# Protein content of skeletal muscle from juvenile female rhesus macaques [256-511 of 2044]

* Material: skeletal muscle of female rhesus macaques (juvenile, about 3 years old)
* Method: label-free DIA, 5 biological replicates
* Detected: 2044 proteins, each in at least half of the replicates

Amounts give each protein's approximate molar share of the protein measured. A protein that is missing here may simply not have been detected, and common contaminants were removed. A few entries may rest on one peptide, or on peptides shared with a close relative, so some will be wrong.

gene or accession	protein	share (ppm)	detected in
HSP90AB1	Heat shock protein 90 alpha family class B member 1	180	5/5
EGK_13158	Collagen alpha-1(VI) chain	180	5/5
RAD51	DNA repair protein RAD51 homolog	180	5/5
A0A1D5QH19		180	5/5
COL6A3	Collagen type VI alpha 3 chain	170	5/5
A0A1D5QWZ3		170	5/5
EGK_00380	Myomesin-3	170	5/5
EGK_17029	Myozenin 3	170	5/5
GLRX	Glutaredoxin-1	170	5/5
DLD	Dihydrolipoyl dehydrogenase	170	5/5
PFN1	Profilin	170	5/5
F6UFR3		170	5/5
F6URJ9		170	5/5
CSRP3	Cysteine and glycine rich protein 3	170	5/5
LOC708660	Ubiquinol-cytochrome c reductase hinge protein	160	5/5
EGK_07584	Transitional endoplasmic reticulum ATPase	160	5/5
OGDH	2-oxoglutarate dehydrogenase complex component E1	160	5/5
SYNM	Synemin isoform A	160	5/5
EGK_09552	Myomesin-1	160	5/5
TUFM	Elongation factor Tu	160	5/5
FHL3	Four and a half LIM domains protein 3	160	5/5
LOC699585	Family with sequence similarity 205 member A	160	5/5
COX8A	Cytochrome c oxidase subunit 8	160	5/5
F6TLV2		150	5/5
NPEPPS	Aminopeptidase	150	5/5
HSPB7	Heat shock protein beta-7	150	5/5
GSTM5	Glutathione S-transferase	150	5/5
NDUFS5	NADH dehydrogenase [ubiquinone] iron-sulfur protein 5	150	5/5
MYOZ2	Myozenin 2	150	5/5
TNNC2	Troponin C, skeletal muscle	150	5/5
NDUFV2	NADH dehydrogenase [ubiquinone] flavoprotein 2, mitochondrial	150	5/5
CMBL	Carboxymethylenebutenolidase homolog	150	5/5
GLNC1	Globin C1	150	5/5
G7MTQ3		150	5/5
NDUFA13	NADH dehydrogenase [ubiquinone] 1 alpha subcomplex subunit 13	150	5/5
G7MQY5		150	4/5
GYS2	Glycogen [starch] synthase	140	5/5
ADH5	S-(hydroxymethyl)glutathione dehydrogenase	140	5/5
G7NAK5		140	5/5
TMOD1	Tropomodulin-1	140	5/5
CBR1	Carbonyl reductase (NADPH)	140	5/5
TUBA1B	Tubulin alpha chain	140	5/5
EGK_01003	Glycogen debranching enzyme	140	5/5
HSPCA	Heat shock 90kDa protein 1, alpha	140	5/5
F6VQQ5		130	5/5
F6ZV06		130	5/5
A0A1D5Q2L5		130	5/5
YWHAG	14-3-3 protein gamma	130	5/5
NDUFS2	NADH dehydrogenase [ubiquinone] iron-sulfur protein 2, mitochondrial	130	5/5
A0A1D5QNL2		130	5/5
EGK_19264	WASH complex subunit 5	130	5/5
A0A1D5QYW6		130	5/5
NACA	Nascent polypeptide associated complex subunit alpha	130	5/5
A0A1D5QSQ7		130	5/5
A0A1D5Q4F9		130	5/5
PRDX1	Peroxiredoxin-1	130	5/5
COL4A2	Collagen type IV alpha 2 chain	130	5/5
F6W0E5		130	5/5
GSTM2	Glutathione S-transferase	130	5/5
SLC25A12	Calcium-binding mitochondrial carrier protein Aralar1	130	5/5
SUCLG1	Succinate--CoA ligase [ADP/GDP-forming] subunit alpha, mitochondrial	130	5/5
A0A1D5QPZ4		120	5/5
AHNAK	AHNAK nucleoprotein	120	5/5
I2CUW4		120	5/5
AKR1B1	aldose reductase	120	5/5
PCMT1	Protein-L-isoaspartate O-methyltransferase	120	5/5
GPD2	Glycerol-3-phosphate dehydrogenase	120	5/5
SDHB	Succinate dehydrogenase [ubiquinone] iron-sulfur subunit, mitochondrial	120	5/5
ESD	S-formylglutathione hydrolase	120	5/5
G7MIX9		120	5/5
A0A1D5QNM1		120	5/5
COQ8A	Atypical kinase COQ8A, mitochondrial	120	5/5
DLAT	Dihydrolipoamide acetyltransferase component of pyruvate dehydrogenase complex	110	5/5
NDUFA9	NADH dehydrogenase [ubiquinone] 1 alpha subcomplex subunit 9, mitochondrial	110	5/5
A0A1D5QGP4		110	5/5
UBA2	SUMO-activating enzyme subunit 2	110	5/5
ENO1	phosphopyruvate hydratase	110	5/5
NDUFB8	NADH dehydrogenase [ubiquinone] 1 beta subcomplex subunit 8, mitochondrial	110	5/5
HSPD1	60 kDa heat shock protein, mitochondrial	110	5/5
NDUFA10	NADH dehydrogenase [ubiquinone] 1 alpha subcomplex subunit 10, mitochondrial	110	5/5
NDUFB4	NADH dehydrogenase [ubiquinone] 1 beta subcomplex subunit 4	110	5/5
F7GG90		110	5/5
A0A1D5R724		110	5/5
PHKB	Phosphorylase b kinase regulatory subunit	110	5/5
A0A1D5RKT6		110	5/5
A0A1D5QSH8	MICOS complex subunit MIC13	110	5/5
TXN	Thioredoxin	110	5/5
SERPINA1	Alpha-1-antitrypsin	110	5/5
PRELP	Prolargin	110	5/5
ALDH2	aldehyde dehydrogenase (NAD(+))	110	5/5
PCBP1	Poly(rC)-binding protein 1	110	5/5
RAN	GTP-binding nuclear protein Ran	110	5/5
A0A1D5RL49		110	5/5
GYG1	glycogenin glucosyltransferase	100	5/5
FH	Fumarate hydratase, mitochondrial	100	5/5
ARL2	ADP-ribosylation factor-like protein 2	100	5/5
STIP1	Stress-induced-phosphoprotein 1	100	5/5
F7BVU4		100	5/5
EGK_03076	Xaa-Pro aminopeptidase 3	100	5/5
EGK_06888	Heat shock protein beta-2	100	5/5
ACADS	Short-chain specific acyl-CoA dehydrogenase, mitochondrial	100	5/5
ND3	NADH-ubiquinone oxidoreductase chain 3	100	5/5
APOA1	Apolipoprotein A-I	100	5/5
EIF4A2	RNA helicase	100	5/5
VAPB	VAMP associated protein B and C	100	5/5
ECI1	Enoyl-CoA delta isomerase 1, mitochondrial	100	5/5
EGK_14499	Adenylyl cyclase-associated protein	100	5/5
SLC25A6	ADP/ATP translocase	99	5/5
F7HEQ3		99	5/5
A0A1D5QLC1		99	5/5
EGK_09872	Junctional-face membrane protein of 45 kDa-like protein	98	5/5
F7EJW4	NADH dehydrogenase [ubiquinone] iron-sulfur protein 5	98	5/5
HSPB8	Heat shock protein beta-8	98	5/5
A0A1D5QT60		97	5/5
EGK_08060	Mitochondrial 2-oxoglutarate/malate carrier protein	97	5/5
BLVRB	Flavin reductase (NADPH)	95	5/5
DPT	Dermatopontin	95	5/5
ACSL1	Long-chain-fatty-acid--CoA ligase	95	5/5
ND5	NADH-ubiquinone oxidoreductase chain 5	95	5/5
MYL6B	Myosin light chain 6B	95	5/5
ATP1B1	Sodium/potassium-transporting ATPase subunit beta	94	5/5
EGK_19950	Ankyrin repeat domain-containing protein 2	94	5/5
ARL6IP5	PRA1 family protein	94	5/5
GPD1L	Glycerol-3-phosphate dehydrogenase [NAD(+)]	94	5/5
DBI	Acyl-CoA-binding protein	93	5/5
COX1	Cytochrome c oxidase subunit 1	93	5/5
A0A1D5R9W7		92	5/5
A0A1D5QX99		91	5/5
F6XFK1		91	5/5
A0A1D5Q513		90	5/5
KATNAL2	Katanin p60 ATPase-containing subunit A-like 2	89	5/5
HBQ1	Hemoglobin subunit theta 1	89	5/5
QDPR	Dihydropteridine reductase	88	5/5
SELENBP1	Methanethiol oxidase	88	5/5
BAG3	BAG family molecular chaperone regulator 3	88	5/5
BPGM	Phosphoglycerate mutase	88	5/5
ITGA9	Integrin alpha-9	88	5/5
ATP5PF	ATP synthase peripheral stalk subunit F6, mitochondrial	88	5/5
ALDH1L1	10-formyltetrahydrofolate dehydrogenase	87	5/5
CBR3	Carbonyl reductase (NADPH)	86	5/5
FBP1	Fructose-1,6-bisphosphatase 1	85	5/5
LOC710798	Pyruvate kinase	85	5/5
OGDHL	2-oxoglutarate dehydrogenase-like, mitochondrial	85	5/5
RPLP1	Large ribosomal subunit protein P1	84	5/5
ATP1A2	Sodium/potassium-transporting ATPase subunit alpha	84	5/5
PHKA1	Phosphorylase b kinase regulatory subunit	84	5/5
A0A1D5R4A9		83	5/5
F6Y7M3		83	5/5
SKP1	Serine/threonine-protein phosphatase	83	5/5
LYPLA1	Acyl-protein thioesterase 1	83	5/5
NDUFA12	NADH dehydrogenase [ubiquinone] 1 alpha subcomplex subunit 12	82	5/5
RAB33B	small monomeric GTPase	82	4/5
CAMK2A	calcium/calmodulin-dependent protein kinase	81	5/5
EGK_08570	Dynein light chain	80	5/5
PCBP2	Poly(rC) binding protein 2	79	5/5
STRADA	STE20-related kinase adapter protein alpha	78	4/5
RDX	Radixin	78	5/5
UBE2D1	CDGSH iron-sulfur domain-containing protein 1	78	5/5
PFN2	Profilin	77	5/5
SLMAP	Sarcolemmal membrane-associated protein	77	5/5
A0A1D5QTJ0		77	5/5
EGK_19775	hexokinase	77	5/5
EGK_10696	IRG-type G domain-containing protein	77	5/5
A0A1D5Q4D3		77	5/5
F6U045		76	4/5
EGK_01867	Laminin subunit gamma-1	76	5/5
SMPX	Small muscular protein	76	5/5
RAB35	Ras-related protein Rab-35	76	5/5
A0A1D5QGY4		75	5/5
F7C7H6		75	5/5
SAR1B	small monomeric GTPase	75	5/5
HAGH	Hydroxyacylglutathione hydrolase, mitochondrial	74	5/5
TPT1	Translationally-controlled tumor protein	74	5/5
F7H1H7		73	5/5
TMEM38A	Trimeric intracellular cation channel type A	73	5/5
IFITM10	Cathepsin D	73	5/5
MGST3	Glutathione S-transferase 3, mitochondrial	73	5/5
F6TSA3		73	5/5
ZFYVE26	Zinc finger FYVE domain-containing protein 26	72	5/5
A0A1D5QQZ2		71	5/5
LANCL1	Glutathione S-transferase LANCL1	71	5/5
EGK_13188	Protein KNP-I	71	5/5
NIT2	Omega-amidase NIT2	71	5/5
EGK_18031	Myosin-6	69	5/5
FKBP3	peptidylprolyl isomerase	69	5/5
PHKG1	phosphorylase kinase	69	5/5
YWHAB	14-3-3 protein beta/alpha	68	5/5
ALDH6A1	Methylmalonate-semialdehyde/malonate-semialdehyde dehydrogenase [acylating], mitochondrial	67	5/5
SYNPO2L	Synaptopodin 2-like protein	67	5/5
PRKAG1	5'-AMP-activated protein kinase subunit gamma-1	67	5/5
F7G702		67	5/5
KCNS3	Delayed-rectifier potassium channel regulatory subunit KCNS3	67	5/5
USMG5	Up-regulated during skeletal muscle growth protein 5	67	5/5
DUSP3	Dual specificity protein phosphatase	66	5/5
CASQ2	Calsequestrin	66	5/5
GMFB	Glia maturation factor	66	5/5
HHATL	Coiled-coil domain containing 13	65	5/5
MAPK12	mitogen-activated protein kinase	65	5/5
APOA1BP	NAD(P)H-hydrate epimerase	65	5/5
ASPN	Asporin	64	5/5
F6SCE9		63	5/5
GAMT	Guanidinoacetate N-methyltransferase	63	5/5
A0A1D5Q182		63	5/5
NDUFA5	NADH dehydrogenase [ubiquinone] 1 alpha subcomplex subunit 5	63	5/5
A0A1D5QMI0		63	5/5
VCL	Vinculin	62	5/5
TUBB	Tubulin beta chain	62	5/5
EGK_00344	Basement membrane-specific heparan sulfate proteoglycan core protein	61	5/5
YARS1	Tyrosine--tRNA ligase	61	5/5
ALOX15	Arachidonate 15-lipoxygenase	61	5/5
CACNB1	Voltage-dependent L-type calcium channel subunit beta-1	60	5/5
CAVIN1	Caveolae associated protein 1	60	5/5
ANXA5	Annexin	60	5/5
SMTNL1	Smoothelin like 1	59	5/5
F6X8A9		59	5/5
F7G580		59	5/5
PSMA7	Proteasome subunit alpha type	59	5/5
AKR1C1	Aldo-keto reductase family 1 member C1	59	5/5
ANXA7	Annexin	58	5/5
F6TVL9		57	5/5
PPIF	Peptidyl-prolyl cis-trans isomerase	57	5/5
EGK_03797	Coenzyme Q-binding protein COQ10 START domain-containing protein	57	5/5
ALDH9A1	4-trimethylaminobutyraldehyde dehydrogenase	57	5/5
EGK_13841	Heterogeneous nuclear ribonucleoproteins A2/B1	57	5/5
LOC100425407	Aminoacylase-1	57	5/5
LOC720791	Ribonuclease inhibitor	57	5/5
CD36	Platelet glycoprotein 4	57	5/5
EGK_09812	Basigin	57	5/5
VAPA	Vesicle-associated membrane protein-associated protein A	56	5/5
A0A1D5R6A7		56	5/5
WDR1	WD repeat-containing protein 1	56	5/5
PSAP	Prosaposin	55	5/5
LAMA2	Laminin subunit alpha-2	55	5/5
EHD2	EH domain containing 2	55	5/5
IMMT	MICOS complex subunit MIC60	55	5/5
UCHL1	Ubiquitin carboxyl-terminal hydrolase	55	5/5
PYCR3	Elongation factor 1-delta	55	5/5
BDH1	D-beta-hydroxybutyrate dehydrogenase, mitochondrial	54	5/5
JAM3	Junctional adhesion molecule C	54	5/5
EGK_15767	Starch-binding domain-containing protein 1	54	5/5
AHCY	Adenosylhomocysteinase	54	5/5
F7B0T9		54	5/5
CAND2	Cullin-associated NEDD8-dissociated protein 2 isoform 1	53	5/5
A0A1D5Q2F0		53	5/5
HSPA5	Endoplasmic reticulum chaperone BIP	53	5/5
DYSF	Dysferlin	53	5/5
GSTO1	Glutathione S-transferase omega	53	5/5
ARF6	ADP-ribosylation factor 6	53	3/5
NDUFB5	NADH dehydrogenase [ubiquinone] 1 beta subcomplex subunit 5, mitochondrial	52	5/5
LMCD1	LIM and cysteine-rich domains protein 1	52	5/5
SNTA1	Alpha-1-syntrophin	52	5/5
EGK_12823	Ubiquinone biosynthesis protein	51	5/5
C14H11orf91	CD59 glycoprotein	51	5/5
POR	NADPH--cytochrome P450 reductase	51	5/5
S100A10	Protein S100-A10	51	5/5
NID1	Nidogen-1	50	5/5